Changes in piglet fecal metabolites over the first week after weaning, sham-dosed controls (Sus scrofa)

Male piglets weaned at about three weeks of age were housed two per pen on a corn-soybean meal pelleted diet and given daily oral sham doses of saline, as controls in an E. coli challenge trial. Feces collected from the pen floor on day 6 are compared with feces from the same pens one day before dosing began. Because the first sample was taken only a day or two after weaning, the comparison spans the switch from sow's milk to solid feed and the accompanying shift in gut microbes. The study itself reported the control group as stable over the trial, but these controls changed markedly.

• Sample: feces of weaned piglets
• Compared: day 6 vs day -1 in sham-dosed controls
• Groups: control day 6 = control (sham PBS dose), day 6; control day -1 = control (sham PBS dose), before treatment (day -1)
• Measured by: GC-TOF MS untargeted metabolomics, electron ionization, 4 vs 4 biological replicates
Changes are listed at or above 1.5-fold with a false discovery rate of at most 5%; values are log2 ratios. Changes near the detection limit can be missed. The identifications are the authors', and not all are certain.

Of 218 compounds compared, 20 were higher and 22 lower in “control day 6” than in “control day -1”.

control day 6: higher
Metabolite	Log2 ratio	Consistent replicates	q
Tyramine	+8.6	4/4	4e-05
Putrescine	+8.1	4/4	0.0003
Lysine	+7.7	4/4	0.008
Ornithine	+4.4	4/4	0.03
N-Acetylornithine	+3.5	4/4	0.008
Galacturonic acid	+3.5	4/4	0.02
Piperidone	+3.3	4/4	0.02
5-Aminovaleric acid	+3.3	4/4	0.05
3-(3-Hydroxyphenyl)propionic acid	+3.2	4/4	0.008
1,5-Anhydroglucitol	+3.1	4/4	0.02
Hydrocinnamic acid	+3.0	4/4	0.05
Lactic acid	+2.9	4/4	0.008
Homoserine	+2.7	4/4	0.01
Hexuronic acid	+2.6	4/4	0.01
Lactamide	+2.5	4/4	0.02
Isoribose	+2.2	4/4	0.03
Norepinephrine	+2.1	4/4	0.05
3,6-Anhydrogalactose	+2.1	4/4	0.05
myo-Inositol	+2.0	4/4	0.03
Chenodeoxycholic acid	+2.0	4/4	0.05

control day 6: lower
Molecule	Log2 ratio	Consistent replicates	q
Lanosterol	-6.0	4/4	8e-05
Dihydrocholesterol	-4.0	4/4	0.008
4-Hydroxymandelic acid	-3.8	4/4	0.008
alpha-Tocopherol	-3.7	4/4	0.006
2-Isopropylmalic acid	-3.2	4/4	0.02
2-Oxoglutaric acid	-3.1	4/4	0.02
Citric acid	-3.0	4/4	0.05
Inositol 4-phosphate	-3.0	4/4	0.04
Lignoceric acid	-3.0	4/4	0.008
Myristic acid	-2.9	4/4	0.008
3-Hydroxy-3-methylglutaric acid	-2.8	4/4	0.05
4-Hydroxybenzoic acid	-2.8	4/4	0.05
Palmitic acid	-2.8	4/4	0.008
Fumaric acid	-2.8	4/4	0.008
Phosphate	-2.7	4/4	0.05
Glycerol 3-phosphate	-2.6	4/4	0.02
Arachidic acid	-2.6	4/4	0.02
Behenic acid	-2.5	4/4	0.01
Proline	-2.1	4/4	0.05
Sucrose	-2.1	4/4	0.03
Cholesterol	-1.8	4/4	0.05
Pyroglutamic acid	-1.7	4/4	0.05

The biogenic amines putrescine and tyramine, products of microbial amino acid fermentation, rise strongly, together with lysine, ornithine, N-acetylornithine and 5-aminovaleric acid. Falling rows include sterols (lanosterol, dihydrocholesterol, cholesterol), alpha-tocopherol, long-chain saturated fatty acids and the TCA-cycle intermediates citrate, 2-oxoglutarate and fumarate. Piglets given the pathogenic E. coli showed the same shift, so it probably reflects time after weaning rather than infection.